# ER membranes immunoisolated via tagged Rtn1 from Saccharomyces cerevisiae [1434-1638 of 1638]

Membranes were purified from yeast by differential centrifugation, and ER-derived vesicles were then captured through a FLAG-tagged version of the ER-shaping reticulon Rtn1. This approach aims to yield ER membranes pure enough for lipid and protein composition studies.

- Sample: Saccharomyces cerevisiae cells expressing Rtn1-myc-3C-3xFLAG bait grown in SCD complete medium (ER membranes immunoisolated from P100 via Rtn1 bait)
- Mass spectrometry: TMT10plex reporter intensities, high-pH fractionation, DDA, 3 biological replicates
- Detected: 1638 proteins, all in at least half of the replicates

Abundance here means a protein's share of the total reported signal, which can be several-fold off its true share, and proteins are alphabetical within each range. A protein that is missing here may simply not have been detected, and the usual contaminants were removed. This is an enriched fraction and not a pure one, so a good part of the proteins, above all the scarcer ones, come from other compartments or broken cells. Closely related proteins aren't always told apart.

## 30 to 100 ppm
Gene name	Protein name	Known location
APJ1	J domain-containing protein APJ1	cytoplasm and nucleus
COB	Cytochrome b	mitochondrion
ETP1	RING finger protein ETP1	cytoplasm
HXT5	Probable glucose transporter HXT5	membrane
MON1	Vacuolar fusion protein MON1	endosome and multivesicular body membrane
MRP13	Small ribosomal subunit protein mS27	mitochondrion
MSF1	Phenylalanine--tRNA ligase, mitochondrial	mitochondrion
PEX27	Peroxisomal membrane protein PEX27	peroxisome
PRP38	Pre-mRNA-splicing factor 38	nucleus
QCR6	Cytochrome b-c1 complex subunit 6, mitochondrial	mitochondrion
RCR1	Protein RCR1	endoplasmic reticulum
RET3	Coatomer subunit zeta	cytoplasm and Golgi
SIP1	SNF1 protein kinase subunit beta-1	cytoplasm and vacuole
SPC1	Signal peptidase complex subunit 1	endoplasmic reticulum
SPC29	Spindle pole component 29	nucleus and cytoplasm
YBR255C-A	Uncharacterized protein YBR255C-A	membrane
YGL114W	Putative oligopeptide transporter YGL114W	membrane
YNL050C	Uncharacterized protein YNL050C	
YNL208W	Uncharacterized protein YNL208W	mitochondrion

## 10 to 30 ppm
Gene	Protein name	Known location
AFI1	ARF3-interacting protein 1	cytoplasm and perinuclear region
AIM20	Altered inheritance of mitochondria protein 20	vacuole
AIM39	Altered inheritance of mitochondria protein 39, mitochondrial	mitochondrion
ALK2	Serine/threonine-protein kinase Haspin homolog ALK2	
AMN1	Antagonist of mitotic exit network protein 1	cytoplasm and nucleus
APM2	Adaptin medium chain homolog APM2	Golgi and early endosome membrane
APS2	AP-2 complex subunit sigma	cell membrane and membrane
ARF3	ADP-ribosylation factor 3	Golgi
ASH1	Transcriptional regulatory protein ASH1	nucleus
ATG20	Autophagy-related protein 20	endosome membrane and preautophagosomal structure membrane
ATG36	Autophagy-related protein 36	peroxisome
ATG8	Autophagy-related protein 8	cytoplasmic vesicle and cvt vesicle membrane
ATP10	Mitochondrial ATPase complex subunit ATP10	mitochondrion
AVT7	Vacuolar amino acid transporter 7	vacuole
BAR1	Barrierpepsin	secreted
BCK2	Protein BCK2	
BCS1	Mitochondrial chaperone BCS1	mitochondrion
BER1	SRR1-like protein BER1	cytoplasm and cytoskeleton
BOR1	Boron transporter 1	cell membrane and vacuole
CDC40	Pre-mRNA-processing factor 17	nucleus
CDC5	Cell cycle serine/threonine-protein kinase CDC5/MSD2	cytoplasm and cytoskeleton
CDC7	Cell division control protein 7	
CIN4	GTP-binding protein CIN4	
COG4	Conserved oligomeric Golgi complex subunit 4	Golgi
CSH1	Mannosyl phosphorylinositol ceramide synthase CSH1	vacuole
CSM1	Monopolin complex subunit CSM1	nucleus and nucleolus
DAL81	Transcriptional activator protein DAL81	nucleus
DOA4	Ubiquitin carboxyl-terminal hydrolase 4	cytoplasm and late endosome membrane
DSS1	Exoribonuclease II, mitochondrial	mitochondrion
DSS4	Protein DSS4	
EAF7	Chromatin modification-related protein EAF7	nucleus
ELG1	Telomere length regulation protein ELG1	nucleus and chromosome
ELM1	Serine/threonine-protein kinase ELM1	
ENA1	Sodium/potassium exporting P-type ATPase 1	cell membrane
ERD1	Protein ERD1	endoplasmic reticulum
ERS1	Cystine transporter	endosome membrane and vacuole
ESL1	EST/SMG-like protein 1	
FIN1	Filament protein FIN1	nucleus and cytoplasm
FMP30	N-acyl-phosphatidylethanolamine-hydrolyzing phospholipase D, mitochondrial	mitochondrion
FOX2	Peroxisomal hydratase-dehydrogenase-epimerase	peroxisome
FRK1	Fatty acyl-CoA synthetase and RNA processing-associated kinase 1	cytoplasm
GAT1	Transcriptional regulatory protein GAT1	nucleus
GEP7	Genetic interactor of prohibitin 7, mitochondrial	mitochondrion
GID8	GID complex subunit 8	nucleus and cytoplasm
GYP6	GTPase-activating protein GYP6	cytoplasm
GZF3	Protein GZF3	nucleus
HMS2	Probable transcription factor HMS2	cytoplasm and nucleus
HOT13	Helper of Tim protein 13	mitochondrion
HRQ1	ATP-dependent helicase HRQ1	nucleus
HSP30	30 kDa heat shock protein	membrane
HSU1	Homocysteine/cysteine synthase	cytoplasm
HXT4	Low-affinity glucose transporter HXT4	cell membrane
ICS2	Increased copper sensitivity protein 2	
IDS2	IME2-dependent-signaling protein	
JJJ2	J protein JJJ2	cytoplasm and nucleus
KRE28	Outer kinetochore KNL1 complex subunit KRE28	nucleus and chromosome
LCD1	DNA damage checkpoint protein LCD1	cytoplasm and nucleus
LCL3	Probable endonuclease LCL3	mitochondrion and membrane
LDO45	Lipid droplet organization protein LDO45	endoplasmic reticulum and lipid droplet
LST8	Target of rapamycin complex subunit LST8	cell membrane and vacuole
LYS14	Lysine biosynthesis regulatory protein LYS14	nucleus
MCH1	Probable transporter MCH1	vacuole
MCM10	Minichromosome maintenance protein 10	nucleus
MET30	F-box protein MET30	cytoplasm and nucleus
MET31	Transcriptional regulator MET31	cytoplasm and nucleus
MIG2	Regulatory protein MIG2	nucleus
MIL1	Probable lipase MIL1	Golgi and early endosome membrane
MMT1	Mitochondrial metal transporter 1	mitochondrion
MOB2	CBK1 kinase activator protein MOB2	nucleus and cytoplasm
MPH1	ATP-dependent DNA helicase MPH1	nucleus
MPT5	Suppressor protein MPT5	cytoplasm
MRPL51	Large ribosomal subunit protein mL43	mitochondrion
MRX10	MIOREX complex component 10	mitochondrion
MTG1	Mitochondrial GTPase 1	mitochondrion
NAF1	H/ACA ribonucleoprotein complex non-core subunit NAF1	nucleus
NCS6	Cytoplasmic tRNA 2-thiolation protein 1	cytoplasm and mitochondrion
NDE2	External NADH-ubiquinone oxidoreductase 2, mitochondrial	mitochondrion
NIS1	Protein NIS1	bud neck and cytoplasm
NMA2	Nicotinamide/nicotinic acid mononucleotide adenylyltransferase 2	nucleus
NRM1	Transcription factor NRM1	cytoplasm and nucleus
NSE3	Non-structural maintenance of chromosome element 3	nucleus and cytoplasm
NUD1	Protein NUD1	cytoplasm and cytoskeleton
OCA4	Protein OCA4	
ORC5	Origin recognition complex subunit 5	nucleus
PAD1	Flavin prenyltransferase PAD1, mitochondrial	mitochondrion
PEP7	Vacuolar segregation protein PEP7	vacuole
PET117	Protein PET117, mitochondrial	mitochondrion
PEX6	Peroxisomal ATPase PEX6	cytoplasm and cytosol
PIF1	ATP-dependent DNA helicase PIF1	nucleus and nucleolus
PMD1	Negative regulator of sporulation PMD1	cytoplasm
PML39	Pre-mRNA leakage protein 39	nucleus
PNT1	Pentamidine resistance factor, mitochondrial	mitochondrion
POP2	Poly(A) ribonuclease POP2	cytoplasm and nucleus
PPA2	Inorganic pyrophosphatase, mitochondrial	mitochondrion
PRP16	Pre-mRNA-splicing factor ATP-dependent RNA helicase PRP16	nucleus
PRP18	Pre-mRNA-splicing factor 18	nucleus
PRR1	Serine/threonine-protein kinase PRR1	cytoplasm
PTK1	Serine/threonine-protein kinase PTK1/STK1	
PTP3	Tyrosine-protein phosphatase 3	cytoplasm
RCR2	Protein RCR2	membrane
RGL1	RHO1 GEF localizing protein 1	
RGT2	High glucose sensor RGT2	cell membrane
RHB1	GTP-binding protein RHB1	cell membrane
RIM15	Serine/threonine-protein kinase RIM15	cytoplasm and nucleus
RIM8	pH-response regulator protein palF/RIM8	
ROD1	Protein ROD1	membrane
RPI1	Negative RAS protein regulator protein	nucleus
RSM19	Small ribosomal subunit protein uS19m	mitochondrion
RTC1	Restriction of telomere capping protein 1	vacuole
RTC4	Restriction of telomere capping protein 4	cytoplasm and nucleus
RTK1	Probable serine/threonine-protein kinase RTK1	
SAS3	Histone acetyltransferase SAS3	nucleus
SEN2	tRNA-splicing endonuclease subunit SEN2	nucleus and endomembrane system
SFL1	Flocculation suppression protein	nucleus
SIM1	Probable secreted beta-glucosidase SIM1	secreted and cell wall
SKO1	CRE-binding bZIP protein SKO1	nucleus
SNA4	Protein SNA4	vacuole
SNG1	Nitrosoguanidine resistance protein SNG1	membrane
SOK1	Protein SOK1	nucleus
SPP382	Pre-mRNA-splicing factor SPP382	cytoplasm and nucleus
SSH4	Protein SSH4	vacuole and endosome membrane
SSN2	Mediator of RNA polymerase II transcription subunit 13	nucleus
SUV3	ATP-dependent RNA helicase SUV3, mitochondrial	mitochondrion
SWI5	Transcriptional factor SWI5	nucleus and cytoplasm
SWR1	Helicase SWR1	nucleus
TAM41	Phosphatidate cytidylyltransferase, mitochondrial	mitochondrion
TAX4	Protein TAX4	
TCM62	Mitochondrial chaperone TCM62	mitochondrion
TDA9	Probable transcription factor TDA9	nucleus
TEL2	Telomere length regulation protein TEL2	nucleus and chromosome
TFB3	RNA polymerase II transcription factor B subunit 3	nucleus
THG1	tRNA(His) guanylyltransferase	
TIM23	Mitochondrial import inner membrane translocase subunit TIM23	mitochondrion
TOS4	Protein TOS4	nucleus
TVP18	Golgi apparatus membrane protein TVP18	Golgi
UBP16	Ubiquitin carboxyl-terminal hydrolase 16	
UBR2	E3 ubiquitin-protein ligase UBR2	cytoplasm
UGA3	Transcriptional activator protein UGA3	nucleus
UIP3	ULP1-interacting protein 3	nucleus and cell membrane
URN1	Pre-mRNA-splicing factor URN1	nucleus
VBA1	Vacuolar basic amino acid transporter 1	vacuole
VPS30	Vacuolar protein sorting-associated protein 30	endosome membrane and vacuole
VPS33	Vacuolar protein sorting-associated protein 33	vacuole
VPS38	Vacuolar protein sorting-associated protein 38	Golgi and endosome membrane
WSC4	Cell wall integrity and stress response component 4	membrane
YCR061W	Uncharacterized membrane protein YCR061W	membrane
YCS4	Condensin complex subunit 1	nucleus and chromosome
YDL012C	Lipid-anchored protein YDL012C	cell membrane
YDL073W	UPF0592 protein YDL073W	
YDR090C	Uncharacterized membrane protein YDR090C	cell membrane
YDR338C	Uncharacterized transporter YDR338C	membrane
YDR444W	Putative lipase YDR444W	cytoplasm
YGK3	Glycogen synthase kinase-3 homolog YGK3	
YGR126W	Uncharacterized protein YGR126W	
YHL017W	Uncharacterized membrane protein YHL071W	Golgi
YHR202W	Uncharacterized protein YHR202W	vacuole
YJR011C	Uncharacterized protein YJR011C	
YKL133C	Protein MRG3-like	membrane
YKR078W	Uncharacterized protein YKR078W	
YLR352W	F-box protein YLR352W	
YLR363W-A	Uncharacterized protein YLR363W-A	nucleus
YOL107W	Transmembrane protein 115 homolog	Golgi
YPL109C	ABC1 family protein YPL109C, mitochondrial	mitochondrion
YPQ2	Vacuolar arginine/histidine antiporter YPQ2	vacuole
YTA6	Probable 26S proteasome subunit YTA6	
ZRC1	Vacuolar zinc transporter ZRC1	vacuole

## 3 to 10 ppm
Gene	Protein name	Known location
CIK1	Spindle pole body-associated protein CIK1	nucleus and cytoplasm
ENV7	Serine/threonine-protein kinase ENV7	vacuole
FAA2	Long-chain-fatty-acid--CoA ligase 2	cytoplasm and peroxisome
FRE8	Probable ferric reductase transmembrane component 8	membrane
GLD1	Golgi/endosome-localized DSC protein 1	Golgi and endosome membrane
HOF1	Cytokinesis protein 2	cytoplasm and cytoskeleton
IWR1	RNA polymerase II nuclear localization protein IWR1	cytoplasm and nucleus
MDM32	Mitochondrial distribution and morphology protein 32	mitochondrion
MKK1	MAP kinase kinase MKK1/SSP32	
MSA1	G1-specific transcription factors activator MSA1	
MUS81	Crossover junction endonuclease MUS81	nucleus
RDS2	Regulator of drug sensitivity 2	cytoplasm and nucleus
RNH201	Ribonuclease H2 subunit A	cytoplasm and nucleus
RRG1	Required for respiratory growth protein 1, mitochondrial	mitochondrion
SBE2	Protein SBE2	Golgi
TUS1	Rho1 guanine nucleotide exchange factor TUS1	
VPS72	Vacuolar protein sorting-associated protein 72	nucleus
YHL018W	Putative pterin-4-alpha-carbinolamine dehydratase	
YJL206C	Putative transcriptional regulatory protein YJL206C	nucleus
YOL036W	Uncharacterized protein YOL036W	